## NWMN_1872 65 kDa membrane protein in Staphylococcus aureus

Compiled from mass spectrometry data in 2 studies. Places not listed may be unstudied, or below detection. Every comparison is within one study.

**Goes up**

crizotinib (0.5x MIC, 1 h) vs untreated — S. aureus Newman cultured in TSB — 2.3× (n=3)
crizotinib (0.5x MIC, 2 h) vs untreated — S. aureus Newman cultured in TSB — 1.5× (n=3)

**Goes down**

nanopillar surface NW-850-5 vs smooth titanium control surface — Staphylococcus aureus Newman cells recovered from titanium discs after 24 h — 2.6× (n=3)